Title: Proteins recovered on EdU-labelled chromatin from human cultured cells: 1 µM EdU versus no EdU

EdU is a thymidine analogue with an alkyne group. Cells take it up into newly synthesised DNA during 18 h of labelling, and after crosslinking it can be clicked to biotin azide and captured on streptavidin. This page compares captures from cells labelled with 1 µM EdU against captures from unlabelled cells, which show non-specific binding to the beads.

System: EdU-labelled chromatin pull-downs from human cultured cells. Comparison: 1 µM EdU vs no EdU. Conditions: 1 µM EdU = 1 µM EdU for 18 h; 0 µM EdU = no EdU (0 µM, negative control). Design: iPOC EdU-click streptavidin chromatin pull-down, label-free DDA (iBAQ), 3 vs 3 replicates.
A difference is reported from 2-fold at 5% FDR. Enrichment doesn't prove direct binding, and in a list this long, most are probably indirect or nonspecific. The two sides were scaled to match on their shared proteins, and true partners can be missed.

Of 209 proteins tested, 101 were enriched.

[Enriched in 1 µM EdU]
* ZMYM4: 52×, 3/3 agree
* HNRNPK: 31×, 3/3 agree
* H4C1: 23×, 3/3 agree
* H1-4/H1-3: 17×, 3/3 agree
* MACROH2A1: 17×, 3/3 agree
* H1-1: 14×, 3/3 agree
* H2AC18/H2AC20: 10×, 3/3 agree
* PARP1: 8.4×, 3/3 agree
* HSPA8: 7.9×, 3/3 agree
* H2BC9/H2BC18: 7.5×, 3/3 agree
* ERH: 7.3×, 3/3 agree
* H1-10: 7×, 3/3 agree
* H2BC12/H2BC12L: 6.7×, 3/3 agree
* LMNB2: 6.5×, 3/3 agree
* UBA52/RPS27A/UBB/…: 6.2×, 3/3 agree
* SRRM2: 6.1×, 3/3 agree
* LMNA: 5.5×, 3/3 agree
* H1-2: 5.1×, 3/3 agree
* MDC1: 5.1×, 3/3 agree
* LMNB1: 4.8×, 3/3 agree
* HMGN2: 4.6×, 3/3 agree
* PKM: 4.6×, 3/3 agree
* TKT: 4.4×, 3/3 agree
* HNRNPU: 4.2×, 3/3 agree
* SMARCA5: 4×, 3/3 agree
* H3C15/H3C1/H3-3A/…: 3.8×, 3/3 agree
* NASP: 3.5×, 3/3 agree
* NUMA1: 3.5×, 3/3 agree
* PDIA6: 3.3×, 3/3 agree
* PRKDC: 3.2×, 3/3 agree
* H1-0: 3.1×, 3/3 agree
* SUPT16H: 3×, 3/3 agree
* ALYREF: 3×, 3/3 agree
* HNRNPA1: 2.8×, 3/3 agree
* VCP: 2.7×, 3/3 agree
* RAN: 2.7×, 3/3 agree
* HSP90B1: 2.5×, 3/3 agree
* TRIM28: 2.5×, 3/3 agree
* GAPDH: 2.5×, 3/3 agree
* PDIA3: 2.5×, 3/3 agree
* TCOF1: 2.4×, 3/3 agree
* HNRNPA2B1: 2.1×, 3/3 agree

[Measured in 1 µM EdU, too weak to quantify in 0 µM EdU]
* CBX3: 3/3 replicates
* H2BC11: 3/3 replicates
* H2AZ2/H2AZ1: 3/3 replicates
* TPI1: 3/3 replicates
* HMGN1: 3/3 replicates
* RPL31: 3/3 replicates
* PPIA: 3/3 replicates
* HMGB1/HMGB1P1: 3/3 replicates
* RPL18: 3/3 replicates
* RPS14: 3/3 replicates
* DPY30: 3/3 replicates
* HMGB2: 3/3 replicates
* C11orf98: 3/3 replicates
* H2AX: 3/3 replicates
* HSPA5: 3/3 replicates
* H2AC6: 3/3 replicates
* SARNP: 3/3 replicates
* RBBP4: 3/3 replicates
* SRSF6: 3/3 replicates
* ANP32A: 3/3 replicates
* S100A9: 3/3 replicates
* PGAM1/PGAM2/PGAM4: 3/3 replicates
* XRCC6: 3/3 replicates
* DDX5: 3/3 replicates
* HMGN4: 3/3 replicates
* RALY: 3/3 replicates
* LBR: 3/3 replicates
* RUVBL1: 3/3 replicates
* CHTOP: 3/3 replicates
* APEX1: 3/3 replicates
* HNRNPH1: 3/3 replicates
* ANXA2/ANXA2P2: 3/3 replicates
* ZNF22: 3/3 replicates
* CDCA8: 3/3 replicates
* MARCKSL1: 3/3 replicates
* RPS9: 3/3 replicates
* SNRPD3: 3/3 replicates
* SAE1: 3/3 replicates
* SNRPF: 3/3 replicates
* H2AC14/H2AC12/H2AC11: 3/3 replicates
* RACGAP1: 3/3 replicates
* SMC1A: 3/3 replicates
* HDAC2/HDAC1: 3/3 replicates
* SNRNP70: 3/3 replicates
* RBBP7: 3/3 replicates
* CWC15: 3/3 replicates
* GATAD2B: 3/3 replicates
* KRT7: 3/3 replicates
* SET/SETSIP: 3/3 replicates
* CHD4: 3/3 replicates
* ZBTB14: 3/3 replicates
* PFN1: 3/3 replicates
* HNRNPAB: 3/3 replicates
* PCLAF: 3/3 replicates
* TOR1AIP1: 3/3 replicates
* CENPF: 3/3 replicates
* SMC3: 3/3 replicates
* ANXA1: 3/3 replicates
* UBQLN4: 3/3 replicates

Nuclear lamins A/C, B1 and B2 are enriched along with core and linker histones, and HDAC1/2, HMGB1/2 and the RuvB-like helicase RUVBL1 were detected only in the labelled captures. Because the control pull-down holds little protein, the folds reflect specificity over background. Glycolytic enzymes, PDIA6 and annexin A1 probably stand for cytoplasmic carryover rather than chromatin binding.